# PC 39:2

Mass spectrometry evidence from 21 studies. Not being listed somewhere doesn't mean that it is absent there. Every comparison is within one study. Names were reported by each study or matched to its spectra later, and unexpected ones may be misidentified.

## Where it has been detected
- blood plasma (Homo sapiens) [4 studies]
- ear skin (Mus musculus) [2 studies]
- kidney (Mus musculus) [2 studies]
- basal ganglia (Mus musculus) [2 studies]
- cerebellum (Mus musculus) [2 studies]
- hippocampus (Mus musculus) [2 studies]
- hypothalamus (Mus musculus) [2 studies]
- medulla (Mus musculus) [2 studies]
- midbrain (Mus musculus) [2 studies]
- pons (Mus musculus) [2 studies]
- thalamus (Mus musculus) [2 studies]
- bulb (Allium sativum) [1 study]
- skeletal muscle (Danio rerio) [1 study]
- Huh7 cells (Homo sapiens) [1 study]
- blood serum (Homo sapiens) [1 study]
- 22Rv1 cells (Homo sapiens) [1 study]
- A375 cells (Homo sapiens) [1 study]
- MIA PaCa-2 cells (Homo sapiens) [1 study]
- leaf (Lactuca sativa) [1 study]
- fruit (Malus domestica) [1 study]
- adrenal gland (Mus musculus) [1 study]
- skeletal muscle (Mus musculus) [1 study]
- cerebral cortex (Mus musculus) [1 study]
- olfactory bulb (Mus musculus) [1 study]
- heart (Mus musculus) [1 study]
- lung (Mus musculus) [1 study]
- mPDAC1 cells (Mus musculus) [1 study]
- pancreatic cancer cells (Mus musculus) [1 study]
- liver (Mus musculus) [1 study]
- brain (Mus musculus) [1 study]
- leaf (Ocimum basilicum) [1 study]
- supraspinatus muscle (Rattus norvegicus) [1 study]

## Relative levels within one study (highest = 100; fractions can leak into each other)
- Mus musculus: medulla 100, pons 93, thalamus 80, midbrain 50, down to olfactory bulb 15

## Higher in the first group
- lauric acid-rich diet vs normal chow, both with vehicle [plasma of female mice with experimental autoimmune encephalomyelitis]: 1.9-fold (n=9)
- Spade vs wild type at 4 weeks [ear skin of mice at 4 weeks of age]: 1.8-fold (n=3)
- Spade vs wild type at 8 weeks [ear skin of mice at 8 weeks of age]: 2.2-fold (n=4)

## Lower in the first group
- tung oil-BSA vs fatty acid-free BSA, cells in TIFM [mouse mPDAC1 pancreatic cancer cells cultured in TIFM (tumor interstitial fluid medium)]: 1.6-fold (n=3)